Homo sapiens TNFRSF10D Tumor necrosis factor receptor superfamily member 10D

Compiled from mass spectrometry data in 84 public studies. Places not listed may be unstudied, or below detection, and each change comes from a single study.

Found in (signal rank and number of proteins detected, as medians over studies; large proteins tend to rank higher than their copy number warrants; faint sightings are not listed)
  IMR-90 cells [#1800 of 7500 (1 study)]
  MDA-MB-231 cells [#3000 of 6400 (3 studies, 1700 to 6600)]
  Flp-In 293 cells [#3300 of 7700 (1 study)]
  LPS141 cells [#3200 of 6600 (1 study)]
  HFF-1 cells (Homo sapiens with Human betaherpesvirus 5) [#3100 of 5100 (1 study)]
  HPAC cells [#3500 of 6100 (1 study)]
  cholangiocytes [#3800 of 7500 (1 study)]
  LM2 cells [#3800 of 7400 (1 study)]
  MRC-5 cells (Homo sapiens with Simian adenovirus Y25 with Severe acute respiratory syndrome coronavirus 2) [#3500 of 5900 (1 study)]
  mesenchymal stem cells [#3600 of 6300 (1 study)]
  Flp-In T-REx 293 cells [#4400 of 8300 (1 study)]
  TIG-3 cells [#3900 of 6700 (1 study)]
  HFFF-TERT fibroblasts (Homo sapiens with Human betaherpesvirus 5) [#4300 of 7800 (1 study)]
  blood outgrowth endothelial cells [#4500 of 8300 (1 study)]
  SW480 cells [#4100 of 6900 (1 study)]
  DKFZ-BT40 cells [#3700 of 5600 (1 study)]
  RKO cells [#3600 of 5200 (1 study)]
  PANC-1 cells [#3800 of 5900 (1 study)]
  MRC-5 cells [#3900 of 5900 (1 study)]
  hTERT RPE-1 cells [#4300 of 7100 (1 study)]
  HUVEC [#4800 of 8500 (3 studies, 3200 to 5700)]
  DKFZ-BT66 cells [#3900 of 5700 (1 study)]
  HEK293 cells [#5000 of 8700 (3 studies, 2600 to 5800)]
  1BR3-hTERT cells [#4700 of 7400 (1 study)]
  renal proximal tubular epithelial cells [#4700 of 7500 (1 study)]
  foreskin fibroblasts [#4600 of 7200 (1 study)]
  hepatic stellate cells [#4400 of 6400 (1 study)]
  aortic endothelial cells [#5200 of 8600 (1 study)]
  valve interstitial cells [#4900 of 7600 (1 study)]
  renal proximal tubular epithelial cells (Homo sapiens with BK polyomavirus) [#5000 of 7500 (1 study)]
  liver endothelial cells [#5300 of 8400 (1 study)]
  urothelial cells [#5100 of 7500 (1 study)]
  cancer cell lines [#5000 of 7300 (1 study)]
  urothelial cells (Homo sapiens with BK polyomavirus) [#5200 of 7500 (1 study)]
  kidney tubular epithelial cells [#5700 of 9200 (1 study)]
  JJN-3 cells [#5500 of 8400 (1 study)]
  lung endothelial cells [#5500 of 8500 (1 study)]
  SU.86.86 cells [#5400 of 7900 (1 study)]
  HepG2 cells [#5400 of 7800 (1 study)]
  cardiac endothelial cells [#5800 of 8400 (1 study)]
  brain endothelial cells [#5900 of 8500 (1 study)]
  T-REx-293 cells [#6200 of 8900 (1 study)]

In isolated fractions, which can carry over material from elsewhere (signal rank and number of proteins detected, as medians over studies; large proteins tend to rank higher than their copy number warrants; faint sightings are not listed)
  IMR-90 cells, insoluble fraction [#210 of 7300 (1 study)]
  Man-13 embryonic stem cells, culture medium [#200 of 2300 (1 study)]
  MIA PaCa-2 cells, cell surface [#360 of 1300 (1 study)]
  AMO-1 cells, cell surface [#600 of 3400 (1 study)]
  IMR-90 cells, soluble fraction [#1400 of 7100 (1 study)]
  A549 cells, early endosomes (Homo sapiens with Influenza A virus) [#1600 of 7400 (1 study)]
  A549 cells, late endosomes (Homo sapiens with Influenza A virus) [#1900 of 7200 (1 study)]

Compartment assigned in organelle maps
  plasma membrane [Flp-In 293 cells, MRC-5 cells, A549 cells]
  cytoplasm (UniProt gives membrane) [MRC-5 cells]

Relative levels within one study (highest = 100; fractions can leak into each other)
  prostate cancer cell lines 100, stomach cancer cell lines 88, pancreas cancer cell lines 84, thyroid cancer cells 76, down to soft tissue cancer cell lines 3
  CAL-51 cells 100, HCC38 cells 64, HCC1143 cells 64, MDA-MB-157 cells 52, down to BT-20 cells 31
  BT-549 cells 100, HCC2157 cells 83, MDA-MB-231 cells 52, HCC1937 cells 42, down to MDA-MB-453 cells 31
  fractions of MDA-MB-231 cells: small extracellular vesicles 100, blebbisomes 31, large extracellular vesicles 16, motile vesicles 13

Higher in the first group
  primary human coronary artery endothelial cells cultured for 7 days; 1% O2 vs 20% O2 for 7 days: 2.4x (n=5)
  human Hap1 cells; chloroquine vs untreated: 5.9x (n=2)
  human Hap1 cells; chloroquine vs untreated, both DDI2 knockout: 7.4x (n=2)
  human HCC827 lung adenocarcinoma cells; gefitinib-resistant HCC827/GR vs parental HCC827: 2.9x (n=3)
  human HCT-116 colon cancer cells; CB039 (24 h) vs DMSO: 1.9x (n=4)
  human HCT116 cells with auxin-inducible degron-tagged UPF1; auxin-induced UPF1 depletion (24 h) vs DMSO: 1.6x (n=4)
  human HEK293 Flp-In T-REx cells with tetracycline-induced KRAS-APEX2 fusion; KRAS G12D vs wild-type KRAS expression: 2.5x (n=3)
  human HEK293 Flp-In T-REx cells with tetracycline-induced KRAS-APEX2 fusion; KRAS G13D vs wild-type KRAS expression: 2.3x (n=3)
  human HEK293 wild-type cells; hypoxia (1% O2, 1 week) vs normoxia (21% O2): 2x (n=3)
  human HFF-1 foreskin fibroblasts; HCMV infection (72 h) vs mock, in ZAP knockout cells: quantified only in KO HCMV 72h (n=4)
  human HFFF-TERT fibroblasts; vaccinia virus 4 h vs 18 h mock: 2.2x (n=3)
  human HFFF-TERT fibroblasts; vaccinia virus 6 h vs 18 h mock: 2.6x (n=3)
  human HFFF-TERT fibroblasts; vaccinia virus 8 h vs 18 h mock: 2.6x (n=3)
  human HFFF-TERT fibroblasts; vaccinia virus 12 h vs 18 h mock: 2.2x (n=3); this study has 3 more such comparisons
  human HFFF-TERT fibroblasts, cell-surface glycoprotein enrichment; vaccinia virus infection (18 h) vs mock: 2x (n=2)
  human Huh7 hepatoma cells; 1 mM FAC vs untreated: 1.5x (n=4)
  human Huh7 hepatoma cells; 10 mM FAC vs untreated: 2.1x (n=4)
  human Huh7 hepatoma cells; 1 mM FAC with copper vs untreated: 1.6x (n=4)
  human Huh7 hepatoma cells; 10 mM FAC with copper vs untreated: 1.9x (n=4)
  proliferative early-passage human IMR90 lung fibroblasts; Inflachromene (5 days) vs untreated: 3.5x (n=3)
  human LX-2 hepatic stellate cell line lysates; TGF-β1 vs untreated: 5.3x (n=6)
  human MDA-MB-231 breast cancer cells; PLXNB2 siRNA knockdown vs control siRNA, both as clusters: 3.2x (n=3)
  human MDA-MB-231 breast cancer cells; palbociclib (7 days) vs DMSO, in serum-containing medium: 1.8x (n=2)
  human NCI-H1944 lung adenocarcinoma cells; IFN-γ (48 h) vs no IFN-γ, both with PTP4A1 siRNA: 1.4x (n=3)
  human OE33 oesophageal adenocarcinoma cells; radioresistant OE33R vs parental radiosensitive OE33P: 1.9x (n=4)
  human PANC-1 pancreatic carcinoma cells; vvDD-IL15 vaccinia virus infection vs mock: 1.5x (n=4)
  human PANC-1 pancreatic carcinoma cells; vvDD-IL2 vaccinia virus infection vs mock: 1.5x (n=4)
  human pancreatic ductal adenocarcinoma cells; JWJ-01-306 (5 days) vs DMSO: 1.6x (n=3)
  human PaTu-8988T pancreatic cancer cells; 5 uM brequinar (24 h) vs DMSO: 3.5x (n=3)
  human RPE1 cells arrested in G1 with palbociclib; palbociclib 6 days vs 2 days: 1.4x (n=3)
  in vitro differentiated human SGBS adipocytes; 10 µM TBBPA vs DMSO (8 days): 2.7x (n=4)
  in vitro differentiated human SGBS adipocytes; 10 µM TCBPA vs DMSO (8 days): 1.6x (n=4)
  human SU-DHL-6 diffuse large B cell lymphoma cells; EZH2 inhibitor vs DMSO: 1.7x (n=4)
  human SW1222 colorectal cancer cells; hypoxia vs normoxia, both at pH 7.4: 2x (n=3)
  human SW1222 colorectal cancer cells; hypoxia vs normoxia, both at pH 6.4: 1.9x (n=3)
  human SW1222 colorectal cancer cells; acidic pH 6.4 vs pH 7.4, both in hypoxia: 1.9x (n=3)
  human umbilical vein endothelial cells (HUVEC) cultured under flow or static conditions; oscillatory shear stress vs static: 1.5x (n=4)

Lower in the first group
  human A431 epidermoid carcinoma cells; gefitinib (48 h) vs untreated, both with control siRNA: 1.3x (n=3)
  human A549 lung epithelial cells; A. baumannii outer membrane vesicles (100 μg/ml, 3 h) vs PBS: 2.7x (n=5)
  human ASC/TERT1 adipose-derived mesenchymal stem cells carrying an empty vector; osteogenic induction for 14 days vs growth medium (day 0), mock control cells: 3.7x (n=3)
  human blood outgrowth endothelial cells grown in culture; interferon gamma vs untreated: 9.1x (n=3)
  cultured human brain endothelial cells; interferon gamma vs untreated: 8.4x (n=3)
  human Calu-3 lung adenocarcinoma cells; ancestral SARS-CoV-2 (3 days) vs UV-inactivated ancestral virus: 1.8x (n=3)
  human Calu-3 lung adenocarcinoma cells; ancestral SARS-CoV-2 (3 days) vs not infected: 1.7x (n=3)
  human Calu-3 lung adenocarcinoma cells; alpha variant SARS-CoV-2 (3 days) vs not infected: 1.8x (n=3)
  human cultured cells; influenza A virus infection vs mock: 2x (n=3)
  human HCT116 cells with auxin-inducible degron-tagged UPF1; auxin-induced UPF1 depletion (6 h) vs DMSO: 2x (n=4)
  human HMC3 microglial cells; narciclasine (24 h) vs DMSO: 3.1x (n=3)
  secreted proteins in serum-free conditioned medium of human HS-5 bone marrow stromal cells; LYN knockout vs wild type: quantified only in LYN WT (n=3)
  human Huh7 hepatoma cells; MERS-CoV infection (24 h) vs mock: 1.4x (n=3)
  cultured human umbilical vein endothelial cells; interferon gamma vs untreated: 13x (n=3)
  human induced pluripotent stem cells 201B7 vs human dermal fibroblasts HDF1388 in culture; iPSC 201B7 vs parental dermal fibroblasts: 4.1x (n=3)
  cultured human kidney endothelial cells; interferon gamma vs untreated: 9.2x (n=3)
  immortalized human KM155C25 skeletal muscle satellite cells; differentiation day 2 (48 h) vs proliferating myoblasts (day -1): 1.9x (n=3)
  immortalized human KM155C25 skeletal muscle satellite cells; differentiation day 3 (72 h) vs proliferating myoblasts (day -1): 2.1x (n=3)
  immortalized human KM155C25 skeletal muscle satellite cells; differentiation day 4 (96 h) vs proliferating myoblasts (day -1): 2.3x (n=3)
  cultured human liver endothelial cells; interferon gamma vs untreated: 7.2x (n=3)
  primary human myotubes differentiated in culture from skeletal muscle myoblasts in serum-free medium; day 10 vs day 1 of differentiation, with IGF1: quantified only in +IGF1 day 1 (n=4)
  human NCI-H1944 lung adenocarcinoma cells; IFN-γ (24 h) vs no IFN-γ, both with negative control siRNA: 1.6x (n=3)
  human NCI-H1944 lung adenocarcinoma cells; IFN-γ (24 h) vs no IFN-γ, both with PTP4A1 siRNA: 1.5x (n=3)
  human NCI-H929 multiple myeloma cells; KANSL2 overexpression vs empty-vector control: 1.3x (n=4)
  human PaTu-8902 pancreatic cancer cells; 5 uM brequinar (24 h) vs DMSO: 1.3x (n=3)
  human PaTu-8902 pancreatic cancer cells; 500 nM brequinar (7 days) vs DMSO: 1.9x (n=3)
  human RPE1 cells arrested in G1 with palbociclib; enlarged cells vs contact-inhibited cells, both in palbociclib for 6 days: 1.7x (n=3)
  PMA-differentiated human THP-1 macrophages; heat-inactivated MVA (12 h) vs mock-infected (12 h): 3.9x (n=2)

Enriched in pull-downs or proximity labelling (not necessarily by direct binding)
  streptavidin pull-downs of biotinylated AviTag-ubiquitin from human HEK293T cells co-expressing HA-BirA fusions; BirA-TRIM2 wild type vs BirA alone, both with proteasome inhibitor: 2.7x (n=4)

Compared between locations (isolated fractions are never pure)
  extracellular vesicles from human MDA-MB-231 breast cancer cells; MoVes vs small EVs: 7.4x lower (n=3)

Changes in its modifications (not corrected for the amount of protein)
  S263 phosphorylation (Q9UBN6): human PANC-1 pancreatic carcinoma cells; vvDD-IL2 vaccinia virus infection vs mock: 1.7x higher (n=4)
  S263 phosphorylation (Q9UBN6): human T24 bladder cancer cells; hypoxia and glucose deprivation vs normoxia and glucose-replete: 2.2x higher (n=3)